Title: Ixodes ricinus V5GYK8 (Spectrin beta chain)

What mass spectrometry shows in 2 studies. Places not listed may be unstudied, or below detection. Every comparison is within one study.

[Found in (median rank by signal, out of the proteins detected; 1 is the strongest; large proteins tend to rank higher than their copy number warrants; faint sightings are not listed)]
midgut	rank 210 of 930 (2 studies, 160 to 250)

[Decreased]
midgut of adult female Ixodes ricinus ticks; 1 day of feeding vs unfed: 3.3× (n=3)
midgut of adult female Ixodes ricinus ticks; 3 days of feeding vs unfed: 5.2× (n=3)
midgut of adult female Ixodes ricinus ticks; 5 days of feeding vs unfed: 2.5× (n=3)
midgut of adult female Ixodes ricinus ticks; 4 days after detachment vs unfed: 5.5× (n=3); this study has 2 more such comparisons